## Scaffold attachment factor B2 (SAFB2), Chlorocebus sabaeus

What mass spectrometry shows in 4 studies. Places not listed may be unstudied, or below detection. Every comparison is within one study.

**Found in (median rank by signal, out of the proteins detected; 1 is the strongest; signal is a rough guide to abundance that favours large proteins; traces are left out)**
Vero E6 cells — #1300 of 5100 (2 studies, 1200 to 1400)
COS-7 cells — #1800 of 7900 (1 study)
Vero E6 cells (Chlorocebus sabaeus with Severe acute respiratory syndrome coronavirus 2) — #1600 of 4400 (3 studies, 1100 to 1900)